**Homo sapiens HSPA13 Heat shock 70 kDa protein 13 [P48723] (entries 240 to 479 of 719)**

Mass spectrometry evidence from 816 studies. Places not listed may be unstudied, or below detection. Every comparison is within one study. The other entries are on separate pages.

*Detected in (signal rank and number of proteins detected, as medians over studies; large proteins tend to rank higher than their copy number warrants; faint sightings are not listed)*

• SF188 cells: no. 1900 of 2800 (1 study)
• bone marrow mesenchymal stromal cells: no. 2500 of 4800 (2 studies, 1900 to 3100)
• VCaP cells: no. 2800 of 6300 (2 studies, 2700 to 3000)
• MOLM-13 cells: no. 2700 of 5800 (3 studies, 1500 to 3800)
• cerebral cortex: no. 2700 of 5600 (3 studies, 2100 to 3400)
• prostate tumor orthograft (Homo sapiens with Mus musculus): no. 1900 of 3000 (1 study)
• bladder cancer cell lines: no. 2500 of 4900 (1 study)
• MDA-MB-468 cells: no. 2900 of 6700 (3 studies, 1400 to 3700)
• MRC-5 cells: no. 2500 of 4700 (2 studies, 2400 to 2500)
• colorectal tumor: no. 3200 of 8000 (2 studies, 3200 to 3300)
• NALM-6 cells: no. 3300 of 8100 (1 study)
• hippocampal graft (Homo sapiens with Mus musculus): no. 3200 of 7600 (1 study)
• A673 cells: no. 2800 of 5900 (2 studies, 2500 to 3100)
• HEK293T cells: no. 2900 of 6200 (31 studies, middle half 2100 to 3300)
• coronary artery smooth muscle cells: no. 2200 of 3800 (1 study)
• adrenal gland: no. 3000 of 6900 (2 studies, 2200 to 3900)
• N/TERT-1 keratinocytes: no. 3000 of 6900 (1 study)
• MV4-11 cells: no. 3000 of 6700 (5 studies, 2500 to 3900)
• LNCaP cells: no. 2900 of 6100 (6 studies, 1500 to 3800)
• A2780 cells: no. 3100 of 7300 (3 studies, 3100 to 3400)
• induced pluripotent stem cells: no. 3200 of 7700 (14 studies, middle half 2600 to 3600)
• iPSC-derived cardiomyocyte differentiation culture: no. 2400 of 4400 (1 study)
• RKO cells: no. 2800 of 5900 (7 studies, 1400 to 4100)
• mammary epithelial and breast cancer cell lines: no. 2400 of 4300 (1 study)
• HepG2 cells: no. 3000 of 6400 (18 studies, middle half 2600 to 3200)
• hepatocytes: no. 2700 of 5200 (2 studies, 2600 to 2700)
• HFFF-TERT fibroblasts (Homo sapiens with Human betaherpesvirus 5): no. 3100 of 7000 (2 studies, 2100 to 4000)
• Ishikawa cells: no. 2700 of 5400 (2 studies, 2400 to 3000)
• liver: no. 3000 of 6500 (4 studies, 1300 to 4400)
• RC-K8 cells: no. 3300 of 7800 (1 study)
• primary hepatocytes: no. 2700 of 5400 (2 studies, 2400 to 3000)
• proximal tubular epithelial cells: no. 2900 of 6400 (1 study)
• SK-MEL-2 cells: no. 3000 of 6600 (1 study)
• A549-hACE2 cells (Homo sapiens with Severe acute respiratory syndrome coronavirus 2): no. 3000 of 6700 (1 study)
• IMR-90 cells: no. 3200 of 7500 (1 study)
• paraganglioma: no. 2200 of 3500 (1 study)
• OMM2.3 cells: no. 2100 of 3300 (1 study)
• HUVEC-CS cells: no. 2900 of 5900 (1 study)
• SK-N-BE(2) cells (Homo sapiens with Human alphaherpesvirus 3): no. 2800 of 5600 (1 study)
• A549-hACE2 cells: no. 3100 of 6700 (1 study)
• PNT1A cells: no. 2700 of 5300 (1 study)
• SeAx cells: no. 2200 of 3500 (1 study)
• A549 cells: no. 3200 of 7300 (17 studies, middle half 2800 to 4200)
• dermal lymphatic endothelial cells: no. 2600 of 4600 (1 study)
• NCI-H929 cells: no. 3500 of 8500 (1 study)
• dental pulp stem cells: no. 2500 of 4400 (1 study)
• BLM cells: no. 3300 of 7700 (1 study)
• THP-1 cells: no. 2900 of 5900 (11 studies, middle half 2300 to 3500)
• premotor cortex: no. 2300 of 3700 (1 study)
• CHME3 cells: no. 2300 of 3800 (1 study)
• HCT116 cells: no. 3100 of 6700 (18 studies, middle half 2900 to 3600)
• ES-2 cells: no. 2600 of 4800 (1 study)
• MO3.13 cells: no. 2100 of 3100 (1 study)
• BE(2)-C cells: no. 3300 of 7400 (1 study)
• EGI-1 cells: no. 2900 of 5800 (1 study)
• endothelial cells: no. 2500 of 4300 (1 study)
• A375 cells: no. 3100 of 6500 (8 studies, middle half 2600 to 3800)
• occipital artery: no. 2500 of 4200 (1 study)
• brain: no. 2700 of 5100 (3 studies, 2400 to 2800)
• SK-N-BE(2) cells: no. 3100 of 6600 (2 studies, 3000 to 3200)
• SKOV3-IP1 cells: no. 3100 of 6300 (1 study)
• SK-MEL-147 cells: no. 3400 of 8000 (1 study)
• neuroblastoma cells: no. 2400 of 3800 (1 study)
• MDA-MB-231 cells: no. 2900 of 5700 (20 studies, middle half 2400 to 3100)
• OECM-1 cells: no. 3200 of 6700 (1 study)
• BeWo b30 cells: no. 2200 of 3300 (1 study)
• glioblastoma primary cells: no. 2200 of 3200 (1 study)
• H441 cells: no. 3400 of 7700 (2 studies, 2800 to 4100)
• hESC-derived organoids: no. 3300 of 7200 (1 study)
• cardiac organoids: no. 2800 of 5200 (2 studies, 2200 to 3400)
• SK-N-SH cells (Homo sapiens with West Nile virus): no. 2200 of 3200 (1 study)
• HD-MB03 cells: no. 2600 of 4300 (2 studies, 2100 to 3000)
• hepatocyte-like cells: no. 2200 of 3300 (1 study)
• SK-OV-3 cells: no. 2700 of 4900 (2 studies, 2400 to 3000)
• anterior lens capsule: no. 2900 of 5500 (1 study)
• AsPC-1 cells: no. 3200 of 6700 (1 study)
• choroid plexus organoids: no. 3100 of 6300 (1 study)
• middle temporal gyrus: no. 2200 of 3200 (1 study)
• brain microvascular endothelial cells: no. 3200 of 6500 (2 studies, 2900 to 3500)
• Huh7 cells (Homo sapiens with SARS coronavirus): no. 3200 of 6500 (1 study)
• GAMG cells: no. 3300 of 7000 (2 studies, 2600 to 4000)
• OCI-Ly1 cells: no. 3500 of 7900 (1 study)
• 22Rv1 cells: no. 3100 of 6300 (4 studies, 2300 to 3600)
• A549 cells (Homo sapiens with Simian adenovirus Y25 with Severe acute respiratory syndrome coronavirus 2): no. 3200 of 6400 (1 study)
• liver sinusoidal endothelial cells: no. 3300 of 6800 (1 study)
• pancreatic neuroendocrine neoplasm: no. 3300 of 7000 (1 study)
• Ewing sarcoma xenograft tumors (Homo sapiens with Mus musculus): no. 3000 of 5600 (1 study)
• Panc-1 cells: no. 3400 of 7200 (4 studies, 3200 to 4300)
• carotid atherosclerotic plaque: no. 2700 of 4400 (1 study)
• hTERT RPE-1 cells: no. 3400 of 7100 (3 studies, 2400 to 3800)
• LNCaP AI cells: no. 3300 of 6700 (1 study)
• KARPAS-45 cells: no. 2300 of 3400 (1 study)
• BT-474 cells: no. 3000 of 5600 (3 studies, 2300 to 3600)
• DAOY cells: no. 3100 of 5900 (2 studies, 2400 to 3800)
• HCC1937 cells: no. 2600 of 4100 (1 study)
• HFFF2 cells: no. 3300 of 6700 (1 study)
• A549-ACE2 cells: no. 3100 of 5700 (2 studies, 2700 to 3400)
• MCF10A cells: no. 3200 of 6300 (5 studies, 1200 to 4000)
• SET-2 cells: no. 3100 of 5900 (1 study)
• U251 cells: no. 3300 of 6600 (2 studies, 3200 to 3400)
• iPSC-derived microglia: no. 3300 of 6700 (2 studies, 2600 to 4000)
• SUM159PT cells: no. 3100 of 6000 (4 studies, 1300 to 4800)
• BJ-5ta cells: no. 3300 of 6400 (1 study)
• CD4+ CAR-T cells: no. 2900 of 5100 (1 study)
• pericytes (Homo sapiens with Human immunodeficiency virus 1 with Severe acute respiratory syndrome coronavirus 2): no. 3300 of 6500 (1 study)
• CuFi-5 cells: no. 2500 of 3700 (1 study)
• bone marrow mesenchymal progenitor cells: no. 2400 of 3500 (1 study)
• Jurkat cells: no. 3400 of 7000 (10 studies, middle half 3100 to 3800)
• exocrine pancreas parenchyma: no. 3200 of 5900 (1 study)
• high-grade glioma: no. 2800 of 4600 (1 study)
• embryonic stem cells: no. 3500 of 7200 (5 studies, 2200 to 4400)
• liver spheroids: no. 3200 of 5900 (1 study)
• BT-20 cells: no. 3700 of 8100 (1 study)
• substantia nigra: no. 3000 of 5200 (1 study)
• Calu-3 cells (Homo sapiens with Severe acute respiratory syndrome coronavirus 2): no. 3600 of 7400 (3 studies, 2600 to 3900)
• SW480 cells: no. 3600 of 7400 (6 studies, 2600 to 4500)
• A549-ACE2 cells (Homo sapiens with Severe acute respiratory syndrome coronavirus 2): no. 3100 of 5700 (2 studies, 2800 to 3500)
• BT40 cells: no. 2800 of 4600 (1 study)
• pericytes: no. 3400 of 6500 (1 study)
• MCF-7 cells: no. 3500 of 6900 (15 studies, middle half 3000 to 4300)
• monocyte-derived macrophages: no. 3200 of 5800 (5 studies, 1100 to 3700)
• THP-1 macrophages: no. 3100 of 5500 (3 studies, 2100 to 3500)
• NCI-H1568 cells: no. 3600 of 7200 (1 study)
• THP-1 macrophages (Homo sapiens with Vaccinia virus): no. 3600 of 7200 (1 study)
• cervical squamous cell carcinoma cells: no. 3400 of 6300 (1 study)
• articular chondrocytes: no. 3600 of 7200 (1 study)
• Kasumi-1 cells: no. 3100 of 5200 (2 studies, 2200 to 3900)
• JJN-3 cells: no. 3900 of 8400 (1 study)
• naive pluripotent stem cells: no. 2800 of 4300 (1 study)
• AGS cells: no. 3400 of 6500 (2 studies, 2900 to 4000)
• HPNE cells: no. 3000 of 4900 (1 study)
• SNU-387 cells: no. 3400 of 6300 (2 studies, 2800 to 4100)
• NT2-D1 cells: no. 3000 of 4800 (1 study)
• pericytes (Homo sapiens with Severe acute respiratory syndrome coronavirus 2): no. 3500 of 6500 (1 study)
• acute myeloid leukemia cells: no. 2800 of 4300 (1 study)
• mesenchymal stem cells: no. 3400 of 6300 (3 studies, 1600 to 3700)
• patient-derived tumoroids: no. 3500 of 6600 (1 study)
• induced hepatocytes: no. 3300 of 5900 (1 study)
• cultured breast cell line: no. 3600 of 6900 (1 study)
• K562 cells: no. 3800 of 7500 (10 studies, middle half 3600 to 4100)
• synovial fibroblasts: no. 3400 of 6000 (1 study)
• THP-1 cells (Homo sapiens with Semliki Forest virus): no. 3100 of 4900 (1 study)
• colon mucosa: no. 3100 of 4900 (1 study)
• Hep3B2.1-7 cells: no. 3600 of 6600 (1 study)
• LS180 cells: no. 4600 of 11000 (1 study)
• HAP1 cells: no. 3800 of 7200 (7 studies, 2500 to 4500)
• A431 cells: no. 4000 of 8000 (2 studies, 3500 to 4400)
• pleura: no. 3400 of 5500 (1 study)
• white matter: no. 3700 of 6900 (1 study)
• colon organoids: no. 3700 of 6800 (1 study)
• colon cancer cells: no. 3500 of 6100 (1 study)
• VL-17A cells: no. 3600 of 6100 (1 study)
• KM12 cells: no. 3700 of 6700 (1 study)
• pancreatic tumor: no. 4100 of 8200 (2 studies, 4100 to 4200)
• pluripotent stem cells: no. 3400 of 5600 (1 study)
• breast tumor: no. 3800 of 6700 (1 study)
• synovial membrane: no. 3900 of 7000 (1 study)
• Flp-In 293 cells: no. 4100 of 7700 (1 study)
• HT-29 cells: no. 4500 of 9100 (3 studies, 3700 to 5400)
• ovarian tumor: no. 4200 of 8100 (2 studies, 3700 to 4700)
• right atrium: no. 3400 of 5300 (1 study)
• MCF7 and T47D cells: no. 4100 of 7400 (1 study)
• NCI-H1975 cells: no. 4200 of 7900 (1 study)
• UT-7 cells: no. 3600 of 5900 (1 study)
• GP2d cells: no. 3700 of 6200 (1 study)
• MOLT-4 cells: no. 3600 of 5600 (2 studies, 3300 to 3900)
• SNU-423 cells: no. 3900 of 6600 (1 study)
• SIG-M5 cells: no. 3600 of 5800 (1 study)
• luminal progenitor cells: no. 3700 of 5800 (1 study)
• CaOV3 cells: no. 3400 of 5000 (1 study)
• KURAMOCHI cells: no. 3400 of 5100 (1 study)
• U937 cells: no. 3900 of 6400 (3 studies, 2500 to 4300)
• SW1990 cells: no. 4000 of 7000 (1 study)
• Merkel cell carcinoma xenograft tumor (Homo sapiens with Mus musculus): no. 5000 of 11000 (1 study)
• organotypic epidermis: no. 3900 of 6700 (1 study)
• IGROV1 cells: no. 3500 of 5200 (1 study)
• pancreatic stroma: no. 3500 of 5300 (1 study)
• vertebra: no. 3700 of 5700 (1 study)
• EOL-1 cells: no. 3700 of 5900 (1 study)
• liver metastasis: no. 4100 of 7000 (1 study)
• melanoma: no. 4200 of 7400 (2 studies, 3800 to 4600)
• trophectoderm-like cells: no. 4600 of 8600 (1 study)
• left atrium: no. 3600 of 5300 (1 study)
• myocardium: no. 3800 of 6000 (1 study)
• iPSC-derived retinal pigment epithelium: no. 4300 of 7600 (1 study)
• MD55A3 cells: no. 4300 of 7700 (1 study)
• peripheral blood leukemia cells: no. 3700 of 5700 (2 studies, 3600 to 3900)
• MM6 cells: no. 3800 of 5900 (1 study)
• Caco-2 cells (Homo sapiens with Severe acute respiratory syndrome coronavirus 2): no. 4300 of 7400 (1 study)
• Caco-2 cells: no. 4300 of 7400 (1 study)
• LS174T cells: no. 3900 of 6000 (1 study)
• leukemic stem/progenitor cells: no. 4400 of 7800 (1 study)
• T-REx-293 cells: no. 4800 of 8900 (1 study)
• PL-21 cells: no. 3800 of 5700 (1 study)
• thoracic aorta: no. 4200 of 6800 (1 study)
• naive T cells: no. 3800 of 5400 (1 study)
• gastric cancer cell lines: no. 4500 of 7500 (1 study)
• peripheral blood mononuclear cells: no. 4000 of 5900 (3 studies, 2400 to 4100)
• lung tumor: no. 4000 of 5900 (2 studies, 3100 to 4900)
• SEM cells: no. 4700 of 8100 (1 study)
• MFM223 and MDA-MB-231 cells: no. 4300 of 6900 (1 study)
• breast: no. 4400 of 7300 (1 study)
• EBC-1 cells: no. 4400 of 7100 (1 study)
• CD34+ hematopoietic stem/progenitor cells: no. 4400 of 7000 (1 study)
• soleus muscle: no. 4000 of 5800 (1 study)
• ML-2 cells: no. 4000 of 5800 (1 study)
• U1 cells (Homo sapiens with Human immunodeficiency virus 1): no. 4300 of 6400 (1 study)
• jejunal mucosa: no. 4300 of 6400 (1 study)
• KG-1a cells: no. 4100 of 6000 (1 study)
• TEX cells: no. 4400 of 6800 (1 study)
• PLB-985 cells: no. 4100 of 5900 (1 study)
• kidney: no. 4300 of 6400 (1 study)
• HEK293 Flp-In cells: no. 4900 of 8400 (1 study)
• KG-1 cells: no. 4200 of 6000 (1 study)
• QBI-293 cells: no. 4500 of 7000 (1 study)
• OCI-AML3 cells: no. 4200 of 6000 (1 study)
• fibroblasts (Homo sapiens with Murine respirovirus): no. 4600 of 7300 (1 study)
• renal proximal tubular epithelial cells: no. 4700 of 7500 (1 study)
• OCI-AML2 cells: no. 4200 of 6100 (1 study)
• HMy2.C1R cells: no. 4800 of 7700 (1 study)
• H460 cells: no. 4400 of 6500 (1 study)
• renal proximal tubular epithelial cells (Homo sapiens with BK polyomavirus): no. 4800 of 7500 (1 study)
• microglia: no. 4700 of 7200 (1 study)
• KBM-7 cells: no. 4800 of 7500 (1 study)
• mobilized peripheral blood CD34+ cells: no. 5100 of 8300 (1 study)
• urothelial cells (Homo sapiens with BK polyomavirus): no. 4900 of 7500 (1 study)
• urothelial cells: no. 4900 of 7500 (1 study)
• head and neck squamous cell carcinoma tumor: no. 5500 of 9200 (1 study)
• skin organoid epidermis: no. 4800 of 7100 (1 study)
• mammary xenograft tumor (Homo sapiens with Mus musculus): no. 5200 of 8100 (1 study)
• Mast97 cells: no. 5500 of 8700 (1 study)
• LS1034 cells: no. 5200 of 7900 (1 study)
• MAST109 cells: no. 5500 of 8700 (1 study)
• MEL202 R625G-DEG cells: no. 5500 of 7900 (1 study)
• KCNR cells: no. 5900 of 8700 (1 study)

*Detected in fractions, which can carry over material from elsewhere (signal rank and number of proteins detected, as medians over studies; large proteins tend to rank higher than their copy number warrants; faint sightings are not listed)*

• NB-19 cells, culture medium: no. 61 of 750 (1 study)
• LN-229 cells, culture medium: no. 50 of 200 (1 study)
• RKO cells, culture medium: no. 170 of 2200 (1 study)
• colorectal cancer organoids, culture medium: no. 230 of 3700 (1 study)
• Kelly cells, culture medium: no. 100 of 690 (1 study)